Title: WEE2 Wee1-like protein kinase 2 in Homo sapiens

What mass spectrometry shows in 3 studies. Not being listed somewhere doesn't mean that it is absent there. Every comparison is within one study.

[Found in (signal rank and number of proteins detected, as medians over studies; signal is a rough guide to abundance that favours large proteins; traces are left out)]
2-cell embryo  rank 120 of 6100 (1 study)
blastocyst  rank 340 of 5800 (1 study)
germinal vesicle oocytes  rank 2100 of 6000 (1 study)

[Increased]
2-cell embryo vs germinal vesicle oocyte [human oocytes and preimplantation embryos from clinically discarded material]: 130x (n=2)
polychromatophilic stage vs late basophilic stage [FACS-sorted erythroid cells from in vitro differentiation of human CD34+ hematopoietic stem and progenitor cells]: 3.5x (n=4)
orthochromatic stage vs polychromatophilic stage [FACS-sorted erythroid cells from in vitro differentiation of human CD34+ hematopoietic stem and progenitor cells]: 3.3x (n=4)
in vivo matured MII vs germinal vesicle stage [human oocytes]: 12x (n=12)